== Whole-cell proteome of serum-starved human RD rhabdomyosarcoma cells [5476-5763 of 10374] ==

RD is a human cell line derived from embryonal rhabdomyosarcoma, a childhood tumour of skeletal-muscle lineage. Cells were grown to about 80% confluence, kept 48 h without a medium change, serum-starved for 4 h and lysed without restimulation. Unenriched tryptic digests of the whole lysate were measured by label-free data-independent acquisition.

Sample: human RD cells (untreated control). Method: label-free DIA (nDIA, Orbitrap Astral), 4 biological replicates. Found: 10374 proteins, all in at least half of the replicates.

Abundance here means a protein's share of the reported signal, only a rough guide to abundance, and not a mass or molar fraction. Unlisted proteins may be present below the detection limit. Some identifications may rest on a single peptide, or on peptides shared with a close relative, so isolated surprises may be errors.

Symbol	Name	Abundance (ppm)
GPR108	Protein GPR108	15
STEAP3	Metalloreductase STEAP3	15
GGT7	Glutathione hydrolase 7	15
FBXO4	F-box only protein 4	15
JAK1	Tyrosine-protein kinase JAK1	15
DHTKD1	2-oxoadipate dehydrogenase complex component E1	15
CCNY	Cyclin-Y	15
COL26A1	Collagen alpha-1(XXVI) chain	15
CEP97	Centrosomal protein of 97 kDa	15
PLEKHA1	Pleckstrin homology domain-containing family A member 1	15
TBC1D22A	TBC1 domain family member 22A	15
RALBP1	RalA-binding protein 1	15
PIEZO1	Piezo-type mechanosensitive ion channel component 1	15
ACOX3	Peroxisomal acyl-coenzyme A oxidase 3	15
PANK2	Pantothenate kinase 2, mitochondrial	15
TTC21A	Tetratricopeptide repeat protein 21A	15
GSTT1	Glutathione S-transferase theta-1	15
CPEB2	Cytoplasmic polyadenylation element-binding protein 2	15
NSD2	Histone-lysine N-methyltransferase NSD2	15
NGRN	Neugrin	15
TRAPPC2/TRAPPC2B	Trafficking protein particle complex subunit 2	15
RCE1	CAAX prenyl protease 2	15
ASPM	Abnormal spindle-like microcephaly-associated protein	15
CCNB2	G2/mitotic-specific cyclin-B2	15
C17orf75	Protein Njmu-R1	15
KRT27	Keratin, type I cytoskeletal 27	15
GTSE1	G2 and S phase-expressed protein 1	15
SELENOO	Protein adenylyltransferase SelO, mitochondrial	15
LRRC14	Leucine-rich repeat-containing protein 14	15
PISD	Phosphatidylserine decarboxylase proenzyme, mitochondrial	15
BORCS7	BLOC-1-related complex subunit 7	15
ZBTB8OS	Protein archease	15
FBXW11	F-box/WD repeat-containing protein 11	15
PLCD3	1-phosphatidylinositol 4,5-bisphosphate phosphodiesterase delta-3	15
AKR1B10	Aldo-keto reductase family 1 member B10	15
CBLL1	E3 ubiquitin-protein ligase Hakai	15
MYLK3	Myosin light chain kinase 3	15
SRXN1	Sulfiredoxin-1	15
PLEKHA6	Pleckstrin homology domain-containing family A member 6	15
TUSC3	Dolichyl-diphosphooligosaccharide--protein glycosyltransferase subunit TUSC3	15
NOTCH2	Neurogenic locus notch homolog protein 2	15
GRID1	Glutamate receptor ionotropic, delta-1	15
EMC10	ER membrane protein complex subunit 10	15
EPB41L5	Band 4.1-like protein 5	15
NEMP1	Nuclear envelope integral membrane protein 1	15
PEX16	Peroxisomal membrane protein PEX16	15
ERCC6	DNA excision repair protein ERCC-6	15
CAMK1	Calcium/calmodulin-dependent protein kinase type 1	15
ALPL	Alkaline phosphatase, tissue-nonspecific isozyme	15
STK11IP	Serine/threonine-protein kinase 11-interacting protein	15
BTK	Tyrosine-protein kinase BTK	15
INTS15	Integrator complex subunit 15	15
PSMG3	Proteasome assembly chaperone 3	15
TMED3	Transmembrane emp24 domain-containing protein 3	15
UPP1	Uridine phosphorylase 1	15
BBX	HMG box transcription factor BBX	15
CHST14	Carbohydrate sulfotransferase 14	15
ACSF3	Malonate--CoA ligase ACSF3, mitochondrial	15
CRELD2	Protein disulfide isomerase CRELD2	15
STK38L	Serine/threonine-protein kinase 38-like	15
SEC14L2	SEC14-like protein 2	15
PLAT	Tissue-type plasminogen activator	15
SORBS2	Sorbin and SH3 domain-containing protein 2	15
CNIH1	Protein cornichon homolog 1	15
SEPHS2	Selenide, water dikinase 2	15
STX18	Syntaxin-18	15
DCAF6	DDB1- and CUL4-associated factor 6	15
NCOA2	Nuclear receptor coactivator 2	15
CHD2	Chromodomain-helicase-DNA-binding protein 2	15
SLC25A25	Mitochondrial adenyl nucleotide antiporter SLC25A25	15
KATNB1	Katanin p80 WD40 repeat-containing subunit B1	15
FAM168A	Protein FAM168A	15
SIRT6	NAD-dependent protein deacylase sirtuin-6	15
SLC20A1	Sodium-dependent phosphate transporter 1	15
NAXD	ATP-dependent (S)-NAD(P)H-hydrate dehydratase	15
RPS6KA4	Ribosomal protein S6 kinase alpha-4	15
MTX3	Metaxin-3	15
SRL	Sarcalumenin	15
ST8SIA4	CMP-N-acetylneuraminate-poly-alpha-2,8-sialyltransferase	15
RCCD1	RCC1 domain-containing protein 1	15
LYRM2	LYR motif-containing protein 2	15
ABCB10	ATP-binding cassette sub-family B member 10, mitochondrial	15
LPGAT1	Acyl-CoA:lysophosphatidylglycerol acyltransferase 1	15
MAP4K3	Mitogen-activated protein kinase kinase kinase kinase 3	15
KHNYN	Protein KHNYN	15
LRRC42	Leucine-rich repeat-containing protein 42	15
CEND1	Cell cycle exit and neuronal differentiation protein 1	15
DOCK5	Dedicator of cytokinesis protein 5	15
EP300	Histone acetyltransferase p300	15
UBB/UBC	Polyubiquitin-B	15
DUSP11	RNA/RNP complex-1-interacting phosphatase	15
SAC3D1	SAC3 domain-containing protein 1	15
TLK2	Serine/threonine-protein kinase tousled-like 2	15
ARHGAP28	Rho GTPase-activating protein 28	15
COA4	Cytochrome c oxidase assembly factor 4 homolog, mitochondrial	15
PMAIP1	Phorbol-12-myristate-13-acetate-induced protein 1	15
DHRS7B	Dehydrogenase/reductase SDR family member 7B	15
ABAT	4-aminobutyrate aminotransferase, mitochondrial	15
RRM2B	Ribonucleoside-diphosphate reductase subunit M2 B	15
UBTD1	Ubiquitin domain-containing protein 1	15
BCAS3	BCAS3 microtubule associated cell migration factor	15
CERCAM	Inactive glycosyltransferase 25 family member 3	15
RAPGEF6	Rap guanine nucleotide exchange factor 6	15
KIF16B	Kinesin-like protein KIF16B	15
CTCF	Transcriptional repressor CTCF	15
NRBF2	Nuclear receptor-binding factor 2	14
REPIN1	DNA-binding protein REPIN1	14
PLXNA4	Plexin-A4	14
SDE2	Splicing regulator SDE2	14
PIK3R2	Phosphatidylinositol 3-kinase regulatory subunit beta	14
ACBD7	Acyl-CoA-binding domain-containing protein 7	14
PCDHGC3	Protocadherin gamma-C3	14
TMEM50A	Transmembrane protein 50A	14
ZNF281	Zinc finger protein 281	14
KDM5D	Lysine-specific demethylase 5D	14
ISG20L2	Interferon-stimulated 20 kDa exonuclease-like 2	14
SASH1	SAM and SH3 domain-containing protein 1	14
TUBGCP4	Gamma-tubulin complex component 4	14
KATNA1	Katanin p60 ATPase-containing subunit A1	14
CALHM5	Calcium homeostasis modulator protein 5	14
CAAP1	Caspase activity and apoptosis inhibitor 1	14
SLC4A2	Anion exchange protein 2	14
SLC9A2	Sodium/hydrogen exchanger 2	14
THBS1	Thrombospondin-1	14
PCOLCE	Procollagen C-endopeptidase enhancer 1	14
NHSL3	NHS-like protein 3	14
BCL2L2	Bcl-2-like protein 2	14
ATG2A	Autophagy-related protein 2 homolog A	14
RNASEH2B	Ribonuclease H2 subunit B	14
DCAF16	DDB1- and CUL4-associated factor 16	14
VAMP5	Vesicle-associated membrane protein 5	14
CHM	Rab proteins geranylgeranyltransferase component A 1	14
PALS1	Protein PALS1	14
HOMER1	Homer protein homolog 1	14
SIK3	Serine/threonine-protein kinase SIK3	14
HS3ST3B1	Heparan sulfate glucosamine 3-O-sulfotransferase 3B1	14
CTH	Cystathionine gamma-lyase	14
COG3	Conserved oligomeric Golgi complex subunit 3	14
TBC1D20	TBC1 domain family member 20	14
CYB5R4	Cytochrome b5 reductase 4	14
OGG1	N-glycosylase/DNA lyase	14
RAB24	Ras-related protein Rab-24	14
DGKZ	Diacylglycerol kinase zeta	14
RERE	Arginine-glutamic acid dipeptide repeats protein	14
TRAFD1	TRAF-type zinc finger domain-containing protein 1	14
DCBLD2	Discoidin, CUB and LCCL domain-containing protein 2	14
ARL5B	ADP-ribosylation factor-like protein 5B	14
ZCCHC10	Zinc finger CCHC domain-containing protein 10	14
FOXP1	Forkhead box protein P1	14
NSL1	Kinetochore-associated protein NSL1 homolog	14
ZNF267	Zinc finger protein 267	14
RNF220	E3 ubiquitin-protein ligase RNF220	14
TCF20	Transcription factor 20	14
MAD2L2	Mitotic spindle assembly checkpoint protein MAD2B	14
TRMT13	tRNA:m(4)X modification enzyme TRM13 homolog	14
DHX35	Probable ATP-dependent RNA helicase DHX35	14
CCDC90B	Coiled-coil domain-containing protein 90B, mitochondrial	14
BPHL	Serine hydrolase BPHL	14
NSMCE2	E3 SUMO-protein ligase NSE2	14
KAT7	Histone acetyltransferase KAT7	14
KCTD9	BTB/POZ domain-containing protein KCTD9	14
RNF126	E3 ubiquitin-protein ligase RNF126	14
CDK2AP1	Cyclin-dependent kinase 2-associated protein 1	14
CGN	Cingulin	14
LIG4	DNA ligase 4	14
RNASET2	Ribonuclease T2	14
CNRIP1	CB1 cannabinoid receptor-interacting protein 1	14
ZNF148	Zinc finger protein 148	14
ZNF512B	Zinc finger protein 512B	14
H6PD	GDH/6PGL endoplasmic bifunctional protein	14
NUDT11	Diphosphoinositol polyphosphate phosphohydrolase 3-beta	14
RAB30	Ras-related protein Rab-30	14
DPY19L3	Protein C-mannosyl-transferase DPY19L3	14
BOLA1	BolA-like protein 1	14
ZSWIM8	Zinc finger SWIM domain-containing protein 8	14
ZCCHC9	Zinc finger CCHC domain-containing protein 9	14
GALNT4	Polypeptide N-acetylgalactosaminyltransferase 4	14
ZNF556	Zinc finger protein 556	14
TMEM69	Transmembrane protein 69	14
GSTA4	Glutathione S-transferase A4	14
YPEL5	Protein yippee-like 5	14
TSC22D4	TSC22 domain family protein 4	14
MIS12	Protein MIS12 homolog	14
SFT2D2	Vesicle transport protein SFT2B	14
SLC2A3	Solute carrier family 2, facilitated glucose transporter member 3	14
TIMM10B	Mitochondrial import inner membrane translocase subunit Tim10 B	14
KLHL9	Kelch-like protein 9	14
ATF7	Cyclic AMP-dependent transcription factor ATF-7	14
ALG3	Dol-P-Man:Man(5)GlcNAc(2)-PP-Dol alpha-1,3-mannosyltransferase	14
UBP1	Upstream-binding protein 1	14
TAX1BP1	Tax1-binding protein 1	14
PPP1R9A	Neurabin-1	14
ZDHHC3	Palmitoyltransferase ZDHHC3	14
GLT8D1	Glycosyltransferase 8 domain-containing protein 1	14
PCIF1	mRNA (2'-O-methyladenosine-N(6)-)-methyltransferase	14
ETV6	Transcription factor ETV6	14
ELF2	ETS-related transcription factor Elf-2	14
DCLK3	Serine/threonine-protein kinase DCLK3	14
SNX24	Sorting nexin-24	14
CENPU	Centromere protein U	14
ZNF22	Zinc finger protein 22	14
VMA12	Vacuolar ATPase assembly protein VMA12	14
PTAR1	Protein prenyltransferase alpha subunit repeat-containing protein 1	14
IGF1R	Insulin-like growth factor 1 receptor	14
TWNK	Twinkle mtDNA helicase	14
USP3	Ubiquitin carboxyl-terminal hydrolase 3	14
TRAPPC6B	Trafficking protein particle complex subunit 6B	14
ELP6	Elongator complex protein 6	14
NDOR1	NADPH-dependent diflavin oxidoreductase 1	14
CHN1	N-chimaerin	14
CPA4	Carboxypeptidase A4	14
KIF20B	Kinesin-like protein KIF20B	14
MOB3A	MOB kinase activator 3A	14
RAPGEF1	Rap guanine nucleotide exchange factor 1	14
MTO1	5-taurinomethyluridine-[tRNA] synthase subunit MTO1, mitochondrial	14
SIN3B	Paired amphipathic helix protein Sin3b	14
AGPAT1	1-acyl-sn-glycerol-3-phosphate acyltransferase alpha	14
PARL	Presenilin-associated rhomboid-like protein, mitochondrial	14
OLFML2B	Olfactomedin-like protein 2B	14
ANKRD13A	Ankyrin repeat domain-containing protein 13A	14
MSRB3	Methionine-R-sulfoxide reductase B3	14
NKTR	NK-tumor recognition protein	14
IRF2	Interferon regulatory factor 2	14
UNC5B	Netrin receptor UNC5B	14
DMXL1	DmX-like protein 1	14
SLC37A4	Glucose-6-phosphate exchanger SLC37A4	14
ALG9	Alpha-1,2-mannosyltransferase ALG9	14
DDA1	DET1- and DDB1-associated protein 1	14
NDUFAF5	Arginine-hydroxylase NDUFAF5, mitochondrial	14
RHOB	Rho-related GTP-binding protein RhoB	14
KDM5A	Lysine-specific demethylase 5A	14
HSPG2	Basement membrane-specific heparan sulfate proteoglycan core protein	14
SLC25A40	Mitochondrial glutathione transporter SLC25A40	14
IQGAP2	Ras GTPase-activating-like protein IQGAP2	14
DGKA	Diacylglycerol kinase alpha	14
DAAM1	Disheveled-associated activator of morphogenesis 1	14
RSBN1	Lysine-specific demethylase 9	14
MAP1LC3A	Microtubule-associated protein 1 light chain 3 alpha	14
SENP1	Sentrin-specific protease 1	14
MAP2K7	Dual specificity mitogen-activated protein kinase kinase 7	14
SMG6	Telomerase-binding protein EST1A	14
MAPK8	Mitogen-activated protein kinase 8	14
OSBPL6	Oxysterol-binding protein-related protein 6	14
CASTOR2	Cytosolic arginine sensor for mTORC1 subunit 2	14
APBA1	Amyloid-beta A4 precursor protein-binding family A member 1	14
PTPMT1	Phosphatidylglycerophosphatase and protein-tyrosine phosphatase 1	14
LRIF1	Ligand-dependent nuclear receptor-interacting factor 1	14
TSEN54	tRNA-splicing endonuclease subunit Sen54	14
SNX30	Sorting nexin-30	14
CRTC1	CREB-regulated transcription coactivator 1	14
KDM1B	Lysine-specific histone demethylase 2	14
ARMH3	Armadillo-like helical domain-containing protein 3	14
GMNN	Geminin	14
CCM2	Cerebral cavernous malformations 2 protein	14
CENPH	Centromere protein H	14
CDYL	Chromodomain Y-like protein	14
SDC4	Syndecan-4	14
SLC30A9	Proton-coupled zinc antiporter SLC30A9, mitochondrial	14
RASSF8	Ras association domain-containing protein 8	14
MRPL54	Large ribosomal subunit protein mL54	14
DIAPH3	Protein diaphanous homolog 3	14
TAF1L	Transcription initiation factor TFIID subunit 1-like	14
TNNC2	Troponin C, skeletal muscle	14
TFPI	Tissue factor pathway inhibitor	14
COQ7	NADPH-dependent 3-demethoxyubiquinone 3-hydroxylase, mitochondrial	14
HEY1	Hairy/enhancer-of-split related with YRPW motif protein 1	14
AMBRA1	Activating molecule in BECN1-regulated autophagy protein 1	14
DCP2	m7GpppN-mRNA hydrolase	14
MSRA	Mitochondrial peptide methionine sulfoxide reductase	14
RICTOR	Rapamycin-insensitive companion of mTOR	14
AHR	Aryl hydrocarbon receptor	14
BOD1	Biorientation of chromosomes in cell division protein 1	14
GMIP	GEM-interacting protein	14
OGFOD3	2-oxoglutarate and iron-dependent oxygenase domain-containing protein 3	14
SPG7	Mitochondrial inner membrane m-AAA protease component paraplegin	14
USP32	Ubiquitin carboxyl-terminal hydrolase 32	14
KMT2D	Histone-lysine N-methyltransferase 2D	14
CLCN5	H(+)/Cl(-) exchange transporter 5	14
MYPN	Myopalladin	14
BEND3	BEN domain-containing protein 3	14
ZDHHC17	Palmitoyltransferase ZDHHC17	14
CNTLN	Centlein	14
EPHB3	Ephrin type-B receptor 3	14
ROBO1	Roundabout homolog 1	13
KNL1	Outer kinetochore KNL1 complex subunit KNL1	13
EPM2AIP1	EPM2A-interacting protein 1	13
IREB2	Iron-responsive element-binding protein 2	13
PSMB10	Proteasome subunit beta type-10	13